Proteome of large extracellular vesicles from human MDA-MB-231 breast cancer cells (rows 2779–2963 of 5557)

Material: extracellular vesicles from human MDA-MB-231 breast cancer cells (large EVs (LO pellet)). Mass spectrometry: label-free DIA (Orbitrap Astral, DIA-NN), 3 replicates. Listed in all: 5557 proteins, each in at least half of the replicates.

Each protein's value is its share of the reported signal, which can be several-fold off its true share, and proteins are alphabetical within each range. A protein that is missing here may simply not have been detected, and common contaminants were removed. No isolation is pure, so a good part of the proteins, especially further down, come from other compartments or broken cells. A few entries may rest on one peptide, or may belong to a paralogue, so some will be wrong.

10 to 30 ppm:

| Symbol | Protein |
| --- | --- |
| ABHD17B | Alpha/beta hydrolase domain-containing protein 17B |
| ABR | Active breakpoint cluster region-related protein |
| ACO1 | Cytoplasmic aconitate hydratase |
| ACVR1 | Activin receptor type-1 |
| AFG2A | ATPase family gene 2 protein homolog A |
| AFG2B | ATPase family gene 2 protein homolog B |
| AIP | AH receptor-interacting protein |
| ALDH16A1 | Aldehyde dehydrogenase family 16 member A1 |
| ALDH3A2 | Aldehyde dehydrogenase family 3 member A2 |
| AMOTL2 | Angiomotin-like protein 2 |
| ANTXR1 | Anthrax toxin receptor 1 |
| ARHGEF7 | Rho guanine nucleotide exchange factor 7 |
| ARMC10 | Armadillo repeat-containing protein 10 |
| ATG3 | Ubiquitin-like-conjugating enzyme ATG3 |
| ATP13A2 | Polyamine-transporting ATPase 13A2 |
| ATP6V1C1 | V-type proton ATPase subunit C 1 |
| ATP6V1G1 | V-type proton ATPase subunit G 1 |
| BABAM2 | BRISC and BRCA1-A complex member 2 |
| BCR | Breakpoint cluster region protein |
| BTF3 | Transcription factor BTF3 |
| CA12 | Carbonic anhydrase 12 |
| CAPN7 | Calpain-7 |
| CCDC22 | Coiled-coil domain-containing protein 22 |
| CCDC9B | Coiled-coil domain-containing protein 9B |
| CDC34 | Ubiquitin-conjugating enzyme E2 R1 |
| CDCA8 | Borealin |
| CEP250 | Centrosome-associated protein CEP250 |
| CHMP4A | Charged multivesicular body protein 4a |
| CLN8 | Protein CLN8 |
| CMBL | Carboxymethylenebutenolidase homolog |
| COL2A1 | Collagen alpha-1(II) chain |
| COQ10B | Coenzyme Q-binding protein COQ10 homolog B, mitochondrial |
| CST6 | Cystatin-M |
| CTBP1 | C-terminal-binding protein 1 |
| CTSF | Cathepsin F |
| D2HGDH | D-2-hydroxyglutarate dehydrogenase, mitochondrial |
| DAAM1 | Disheveled-associated activator of morphogenesis 1 |
| DAB2 | Disabled homolog 2 |
| DHCR24 | Delta(24)-sterol reductase |
| DNAJB6 | DnaJ homolog subfamily B member 6 |
| DOCK5 | Dedicator of cytokinesis protein 5 |
| EMC10 | ER membrane protein complex subunit 10 |
| EML2 | Echinoderm microtubule-associated protein-like 2 |
| ENTPD3 | Ectonucleoside triphosphate diphosphohydrolase 3 |
| ERAL1 | GTPase Era, mitochondrial |
| ERGIC2 | Endoplasmic reticulum-Golgi intermediate compartment protein 2 |
| EXOC1 | Exocyst complex component 1 |
| EXOSC4 | Exosome complex component RRP41 |
| FAHD2A | Oxaloacetate tautomerase FAHD2A, mitochondrial |
| FAM136A | Protein FAM136A |
| FAM234A | Protein FAM234A |
| FAS | Tumor necrosis factor receptor superfamily member 6 |
| FASTKD2 | FAST kinase domain-containing protein 2, mitochondrial |
| FAT1 | Protocadherin Fat 1 |
| FBXL18 | F-box/LRR-repeat protein 18 |
| FKRP | Ribitol 5-phosphate transferase FKRP |
| FLII | Protein flightless-1 homolog |
| FUT11 | GDP-fucose protein O-fucosyltransferase 4 |
| FXR2 | RNA-binding protein FXR2 |
| GAA | Lysosomal alpha-glucosidase |
| GEMIN5 | Gem-associated protein 5 |
| GET4 | Golgi to ER traffic protein 4 homolog |
| GLCE | D-glucuronyl C5-epimerase |
| GLT8D1 | Glycosyltransferase 8 domain-containing protein 1 |
| GMPPA | Mannose-1-phosphate guanylyltransferase regulatory subunit alpha |
| GNA15 | Guanine nucleotide-binding protein subunit alpha-15 |
| GOPC | Golgi-associated PDZ and coiled-coil motif-containing protein |
| GPX4 | Phospholipid hydroperoxide glutathione peroxidase GPX4 |
| GSTA5 | Glutathione S-transferase A5 |
| GTPBP10 | GTP-binding protein 10 |
| GXYLT1 | Glucoside xylosyltransferase 1 |
| GYS1 | Glycogen [starch] synthase, muscle |
| H1-5 | Histone H1.5 |
| HAGH | Hydroxyacylglutathione hydrolase, mitochondrial |
| HEG1 | Protein HEG homolog 1 |
| HMOX1 | Heme oxygenase 1 |
| IFRD2 | Interferon-related developmental regulator 2 |
| INTS5 | Integrator complex subunit 5 |
| IQGAP3 | Ras GTPase-activating-like protein IQGAP3 |
| LAMC2 | Laminin subunit gamma-2 |
| LUC7L2 | Putative RNA-binding protein Luc7-like 2 |
| MAP4 | Microtubule-associated protein 4 |
| MARCHF5 | E3 ubiquitin-protein ligase MARCHF5 |
| MCM4 | DNA replication licensing factor MCM4 |
| MFSD5 | Molybdate-anion transporter |
| MGRN1 | E3 ubiquitin-protein ligase MGRN1 |
| MRPL10 | Large ribosomal subunit protein uL10m |
| MRPL13 | Large ribosomal subunit protein uL13m |
| MRPL42 | Large ribosomal subunit protein mL42 |
| MT-ND3 | NADH-ubiquinone oxidoreductase chain 3 |
| MTOR | Serine/threonine-protein kinase mTOR |
| MYH11 | Myosin-11 |
| MYO18A | Unconventional myosin-XVIIIa |
| NAAA | N-acylethanolamine-hydrolyzing acid amidase |
| NDUFAF3 | NADH dehydrogenase [ubiquinone] 1 alpha subcomplex assembly factor 3 |
| NDUFAF6 | NADH dehydrogenase (ubiquinone) complex I, assembly factor 6 |
| NDUFS5 | NADH dehydrogenase [ubiquinone] iron-sulfur protein 5 |
| NECAP2 | Adaptin ear-binding coat-associated protein 2 |
| NEMP1 | Nuclear envelope integral membrane protein 1 |
| NIPBL | Nipped-B-like protein |
| NUDT19 | Acyl-coenzyme A diphosphatase NUDT19 |
| NUP155 | Nuclear pore complex protein Nup155 |
| OAF | Out at first protein homolog |
| OGT | UDP-N-acetylglucosamine--peptide N-acetylglucosaminyltransferase 110 kDa subunit |
| P2RX4 | P2X purinoceptor 4 |
| PATL1 | Protein PAT1 homolog 1 |
| PBK | Lymphokine-activated killer T-cell-originated protein kinase |
| PDE4DIP | Myomegalin |
| PDHX | Pyruvate dehydrogenase protein X component, mitochondrial |
| PDP1 | [Pyruvate dehydrogenase [acetyl-transferring]]-phosphatase 1, mitochondrial |
| PDXP | Chronophin |
| PEX11B | Peroxisomal membrane protein 11B |
| PFKM | ATP-dependent 6-phosphofructokinase, muscle type |
| PHYHD1 | Phytanoyl-CoA dioxygenase domain-containing protein 1 |
| PIP5K1A | Phosphatidylinositol 4-phosphate 5-kinase type-1 alpha |
| PLLP | Plasmolipin |
| PNPLA8 | Calcium-independent phospholipase A2-gamma |
| POLR1B | DNA-directed RNA polymerase I subunit RPA2 |
| PRMT3 | Protein arginine N-methyltransferase 3 |
| PRODH | Proline dehydrogenase 1, mitochondrial |
| PTK2 | Focal adhesion kinase 1 |
| RAB33B | Ras-related protein Rab-33B |
| RABL3 | Rab-like protein 3 |
| RBBP5 | Retinoblastoma-binding protein 5 |
| REEP6 | Receptor expression-enhancing protein 6 |
| RETREG2 | Reticulophagy regulator 2 |
| RPL35A | Large ribosomal subunit protein eL33 |
| RPS21 | Small ribosomal subunit protein eS21 |
| RPS6KA3 | Ribosomal protein S6 kinase alpha-3 |
| RTCB | RNA-splicing ligase RtcB homolog |
| RTRAF | RNA transcription, translation and transport factor protein |
| SDCBP2 | Syntenin-2 |
| SDK1 | Protein sidekick-1 |
| SELENOK | Selenoprotein K |
| SEMA7A | Semaphorin-7A |
| SGMS1 | Phosphatidylcholine:ceramide cholinephosphotransferase 1 |
| SH3GLB2 | Endophilin-B2 |
| SLC49A4 | Solute carrier family 49 member 4 |
| SLC66A1 | Lysosomal amino acid transporter 1 homolog |
| SLMAP | Sarcolemmal membrane-associated protein |
| SNRPA1 | U2 small nuclear ribonucleoprotein A' |
| SPARC | SPARC |
| SPRY2 | Protein sprouty homolog 2 |
| SPTLC3 | Serine palmitoyltransferase 3 |
| SRP68 | Signal recognition particle subunit SRP68 |
| SRSF6 | Serine/arginine-rich splicing factor 6 |
| STING1 | Stimulator of interferon genes protein |
| STX5 | Syntaxin-5 |
| SYNJ2BP | Synaptojanin-2-binding protein |
| TAOK3 | Serine/threonine-protein kinase TAO3 |
| TCEA1 | Transcription elongation factor A protein 1 |
| TFCP2 | Alpha-globin transcription factor CP2 |
| TGFBR2 | TGF-beta receptor type-2 |
| TGFBR3 | Transforming growth factor beta receptor type 3 |
| TGOLN2 | Trans-Golgi network integral membrane protein 2 |
| TMEM184B | Transmembrane protein 184B |
| TMEM223 | Transmembrane protein 223 |
| TMEM35B | Transmembrane protein 35B |
| TNKS1BP1 | 182 kDa tankyrase-1-binding protein |
| TP53BP2 | Apoptosis-stimulating of p53 protein 2 |
| TPD52 | Tumor protein D52 |
| TPMT | Thiopurine S-methyltransferase |
| TPR | Nucleoprotein TPR |
| TPRG1L | Tumor protein p63-regulated gene 1-like protein |
| TRIM25 | E3 ubiquitin/ISG15 ligase TRIM25 |
| TRIM26 | Tripartite motif-containing protein 26 |
| TSFM | Elongation factor Ts, mitochondrial |
| TUBGCP3 | Gamma-tubulin complex component 3 |
| UBLCP1 | Ubiquitin-like domain-containing CTD phosphatase 1 |
| UGDH | UDP-glucose 6-dehydrogenase |
| UNC13D | Protein unc-13 homolog D |
| URB1 | Nucleolar pre-ribosomal-associated protein 1 |
| USP24 | Ubiquitin carboxyl-terminal hydrolase 24 |
| USP48 | Ubiquitin carboxyl-terminal hydrolase 48 |
| VAV2 | Guanine nucleotide exchange factor VAV2 |
| VPS53 | Vacuolar protein sorting-associated protein 53 homolog |
| WASL | Actin nucleation-promoting factor WASL |
| WDR36 | WD repeat-containing protein 36 |
| WDR48 | WD repeat-containing protein 48 |
| WDR55 | WD repeat-containing protein 55 |
| WFS1 | Wolframin |
| YIPF3 | Protein YIPF3 |
| ZDHHC13 | Palmitoyltransferase ZDHHC13 |
| ZDHHC6 | Palmitoyltransferase ZDHHC6 |
| ZFYVE28 | Lateral signaling target protein 2 homolog |